Title: Oryza sativa 40S ribosomal protein S11 (OJ1773_H01.104)

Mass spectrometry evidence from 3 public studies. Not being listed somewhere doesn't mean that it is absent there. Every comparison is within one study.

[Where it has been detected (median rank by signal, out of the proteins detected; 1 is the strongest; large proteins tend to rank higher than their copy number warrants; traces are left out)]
* seed	rank 140 of 6000 (1 study)
* leaf	rank 850 of 7800 (3 studies, 250 to 2200)

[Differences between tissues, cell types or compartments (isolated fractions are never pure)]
* seed vs leaf — Oryza sativa — 2.9x higher (n=3)